# Gallus gallus GNAS – GNAS complex locus [A0A1D5PDG4]

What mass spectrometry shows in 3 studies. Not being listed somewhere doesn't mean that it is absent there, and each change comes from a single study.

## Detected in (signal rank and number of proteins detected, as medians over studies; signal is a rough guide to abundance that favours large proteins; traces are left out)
- chondrogenic micromass culture — rank 1700 of 5900 (1 study)

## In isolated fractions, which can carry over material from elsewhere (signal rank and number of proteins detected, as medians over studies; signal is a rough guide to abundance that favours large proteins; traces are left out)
- pectoralis major muscle, sarcoplasmic reticulum — rank 320 of 1700 (1 study)

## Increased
- day 15 vs day 1 of chondrogenic culture, in chondrogenic micromass cultures from chicken embryonic limb bud chondroprogenitor cells: 1.7× (n=3)

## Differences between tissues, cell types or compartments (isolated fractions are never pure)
- migrasomes (collagen) vs cell body, in Gallus gallus embryo cells: 2.3× higher (n=3)